mTor Serine/threonine-protein kinase mTor in Drosophila melanogaster

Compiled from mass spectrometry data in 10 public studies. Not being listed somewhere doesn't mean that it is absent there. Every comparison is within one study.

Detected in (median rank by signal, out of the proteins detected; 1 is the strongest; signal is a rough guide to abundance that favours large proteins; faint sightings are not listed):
* S2R+ cells; #740 of 4200 (1 study)
* trachea; #420 of 700 (1 study)
* head; #1600 of 5300 (3 studies, 1400 to 1900)
* preblastoderm embryo extract; #1100 of 2500 (1 study)
* male accessory gland; #940 of 1600 (1 study)
* testis; #1900 of 5700 (1 study)
* prepupa; #2700 of 6900 (1 study)
* larva; #2300 of 5000 (1 study)

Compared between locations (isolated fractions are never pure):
* jump muscle vs flight muscle — Drosophila melanogaster — 1.4-fold higher (n=2)